# NP_001006378.2 (vacuolar protein sorting-associated protein 4B) in Gallus gallus

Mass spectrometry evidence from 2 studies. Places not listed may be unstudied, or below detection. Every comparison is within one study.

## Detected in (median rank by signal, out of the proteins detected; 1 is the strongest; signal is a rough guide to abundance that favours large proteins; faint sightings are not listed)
* DF-1 cells [no. 850 of 2800 (1 study)]
* DF-1 cells (Gallus gallus with Infectious bursal disease virus) [no. 930 of 2900 (1 study)]
* egg tooth [no. 720 of 1400 (1 study)]
* upper beak epithelium [no. 770 of 1500 (1 study)]